Title: PNC1 (Nicotinamidase) in Saccharomyces cerevisiae [P53184]

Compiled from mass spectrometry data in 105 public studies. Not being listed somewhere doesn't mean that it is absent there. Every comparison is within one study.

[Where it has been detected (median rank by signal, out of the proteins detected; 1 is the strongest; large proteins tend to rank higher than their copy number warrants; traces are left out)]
colonies — rank 210 of 2500 (1 study)
meiotic cells — rank 330 of 2600 (1 study)
cultured cells — rank 410 of 2800 (95 studies, middle half 290 to 610)

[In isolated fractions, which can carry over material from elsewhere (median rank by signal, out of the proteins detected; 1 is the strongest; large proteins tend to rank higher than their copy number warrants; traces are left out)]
cultured cells, vacuoles — rank 230 of 1600 (2 studies, 130 to 330)
cultured cells, mitochondria — rank 420 of 3300 (2 studies, 370 to 470)
cultured cells, soluble fraction — rank 410 of 2700 (3 studies, 360 to 500)
cultured cells, cytosol — rank 530 of 2600 (1 study)
cultured cells, 78,000 g pellet — rank 620 of 2800 (1 study)
cultured cells, 24,000 g pellet — rank 720 of 3400 (1 study)
cultured cells, 12,000 g pellet — rank 880 of 3600 (1 study)
cultured cells, crude membranes — rank 930 of 3500 (1 study)
cultured cells, 3,000 g pellet — rank 1100 of 3900 (1 study)
cultured cells, 1,000 g pellet — rank 1100 of 3900 (1 study)
cultured cells, 6,000 g pellet — rank 1100 of 4000 (1 study)

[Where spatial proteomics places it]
peroxisome — yeast cells

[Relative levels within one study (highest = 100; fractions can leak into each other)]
fractions of cultured cells: whole 100, crude membranes 44, carbonate-washed membranes 8, ER membranes, Rtn1 immunoisolation 7

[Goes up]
tunicamycin (4 h) vs untreated [wild-type Saccharomyces cerevisiae cells grown in SCD medium]: 5.7-fold (n=4)
tunicamycin (2 h) vs untreated [wild-type Saccharomyces cerevisiae cells grown in SCD medium]: 1.7-fold (n=4)
rpn4 deletion vs wild type, both untreated [wild-type Saccharomyces cerevisiae cells grown in SCD medium]: 2-fold (n=4)
tunicamycin (4 h) vs untreated, in rpn4 deletion cells [wild-type Saccharomyces cerevisiae cells grown in SCD medium]: 2.5-fold (n=4)
37 °C for 30 min vs 25 °C [Saccharomyces cerevisiae cultures (total lysate)]: 2.5-fold (n=3)
42 °C for 30 min vs 25 °C [Saccharomyces cerevisiae cultures (total lysate)]: 2.4-fold (n=3)
37 °C for 30 min vs 25 °C [soluble fraction of Saccharomyces cerevisiae cultures]: 3.1-fold (n=6)
42 °C for 30 min vs 25 °C [soluble fraction of Saccharomyces cerevisiae cultures]: 2.1-fold (n=6)
nitrogen limitation (C/N 30) vs carbon limitation [Saccharomyces cerevisiae chemostat cultures at dilution rate 0.2 per hour]: 1.5-fold (n=2)
nitrogen limitation (C/N 50) vs carbon limitation [Saccharomyces cerevisiae chemostat cultures at dilution rate 0.2 per hour]: 1.9-fold (n=2)
nitrogen limitation (C/N 115) vs carbon limitation [Saccharomyces cerevisiae chemostat cultures at dilution rate 0.2 per hour]: 1.8-fold (n=2)
heat stress 37 °C for 30 min vs 25 °C, both with bortezomib [Saccharomyces cerevisiae cells in culture, treated with bortezomib]: 3.8-fold (n=3)
heat stress 42 °C for 30 min vs 25 °C, both with bortezomib [Saccharomyces cerevisiae cells in culture, treated with bortezomib]: 2.1-fold (n=3)
ups1Δ vs wild type [Saccharomyces cerevisiae cells grown in synthetic complete glucose medium]: 1.6-fold (n=4)
42 °C for 60 min vs 25 °C, wild type [Saccharomyces cerevisiae cells]: 3.3-fold (n=3)
37 °C for 60 min vs 25 °C, wild type [Saccharomyces cerevisiae cells]: 2.7-fold (n=3)
37 °C for 60 min vs 25 °C, Hsf1-depleted Msn2/4-deleted cells [Saccharomyces cerevisiae cells]: 1.9-fold (n=3)
42 °C for 30 min vs 25 °C, control strain [Saccharomyces cerevisiae anchor-away strain cells]: 3.1-fold (n=3)
41°C for 4 h vs 25°C, in wild-type [Saccharomyces cerevisiae BY4741 cells grown in YPD]: 3.5-fold (n=3)
heat stress (39 C) vs unstressed [formaldehyde cross-linked total lysate (low-speed clarified) of Saccharomyces cerevisiae cells expressing Myc-tagged Tpk3]: 2.3-fold (n=3)
heat stress (39 C) vs unstressed, supernatant fraction [high-speed sedimentation fractions of cross-linked lysate of Saccharomyces cerevisiae cells expressing Myc-tagged Tpk3]: 2.7-fold (n=3)
2 h glycerol at 37°C vs glucose, wild type [Saccharomyces cerevisiae BY4741 cells]: 3.1-fold (n=4)
desiccated and rehydrated soluble fraction vs total lysate [clarified lysate of Saccharomyces cerevisiae BY4742 cells from log-phase culture]: 1.9-fold (n=3)
8 mM DTT (2 h) vs untreated [whole-cell homogenate of Saccharomyces cerevisiae (strain SSY122) cells grown in SCD medium]: 2.6-fold (n=3)
2 ug/ml tunicamycin (3 h) vs untreated [whole-cell homogenate of Saccharomyces cerevisiae (strain SSY122) cells grown in SCD medium]: 3.1-fold (n=3)
ethanol vs glucose as carbon source, wild type [Saccharomyces cerevisiae cells]: 3.1-fold (n=4)
prior heat shock vs no heat shock, 1 h glucose starvation [haploid Saccharomyces cerevisiae cells grown in SCD medium]: 2.4-fold (n=4)
prior heat shock vs no heat shock, 20 h glucose starvation [haploid Saccharomyces cerevisiae cells grown in SCD medium]: 2.2-fold (n=4)
prior heat shock vs no heat shock, 1 h glucose starvation with antimycin A [haploid Saccharomyces cerevisiae cells grown in SCD medium]: 2.1-fold (n=4)
prior heat shock vs no heat shock, 20 h glucose starvation with antimycin A [haploid Saccharomyces cerevisiae cells grown in SCD medium]: 2.5-fold (n=4)
37 °C vs 23 °C in wild type [mitochondria isolated from Saccharomyces cerevisiae YPH499 cells]: 2.3-fold (n=4)

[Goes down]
12 °C vs 30 °C [Saccharomyces cerevisiae bioethanol strain Ethanol Red grown in anaerobic glucose-limited chemostats]: 2.3-fold (n=3)
Hsf1 depletion with Msn2/Msn4 deletion vs wild type, at 25 °C [Saccharomyces cerevisiae cells]: 4.1-fold (n=3)
Hsf1 depletion with Msn2/Msn4 deletion vs wild type, at 37 °C for 60 min [Saccharomyces cerevisiae cells]: 2.7-fold (n=3)
Hsf1 depletion with Msn2/Msn4 deletion vs wild type, at 42 °C for 60 min [Saccharomyces cerevisiae cells]: 12-fold (n=3)
Hsf1 depletion with Msn2/Msn4 deletion vs control strain, at 25 °C [Saccharomyces cerevisiae anchor-away strain cells]: 5.1-fold (n=3); this study has 2 more such comparisons
0.45 mM H2O2 (15 min) vs untreated, monosome fraction [sucrose gradient fractions of formaldehyde-crosslinked cytoplasmic extracts from Saccharomyces cerevisiae BY4741 cells]: 2.1-fold (n=4)
10 mM 3-AT (15 min) vs untreated, monosome fraction [sucrose gradient fractions of formaldehyde-crosslinked cytoplasmic extracts from Saccharomyces cerevisiae BY4741 cells]: 2.5-fold (n=4)
2 h recovery vs YPE growth, wild type [Saccharomyces cerevisiae cells]: 1.7-fold (n=3)
pho81 deletion vs wild type, both under phosphate starvation [Saccharomyces cerevisiae W303-derived yeast cells]: 1.6-fold (n=3)
oleate vs glucose as carbon source [whole cells of Saccharomyces cerevisiae strain BY4741]: 1.6-fold (n=4)

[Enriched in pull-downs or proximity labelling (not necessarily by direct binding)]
HA-PUB1 mutant N pull-down vs background control pull-down [anti-HA pull-downs from Saccharomyces cerevisiae cell lysates]: 2.5-fold (n=5)
His-Hsc82 pull-down vs untagged strain pull-down [cobalt-affinity pull-downs from UV-irradiated Saccharomyces cerevisiae W303 cells]: 3.3-fold (n=3)